## BPTI/Kunitz inhibitor domain-containing protein (Dmel\CG10031) in Drosophila melanogaster [Q9VQU0]

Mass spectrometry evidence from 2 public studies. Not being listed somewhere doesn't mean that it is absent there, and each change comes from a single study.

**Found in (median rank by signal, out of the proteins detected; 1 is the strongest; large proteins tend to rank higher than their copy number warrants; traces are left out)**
* larva [no. 2900 of 5100 (2 studies, 2700 to 3200)]
* prepupa [no. 4100 of 6900 (1 study)]

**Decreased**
* Drosophila melanogaster prepupae | Lsp2 knockdown vs control | 2x (n=6)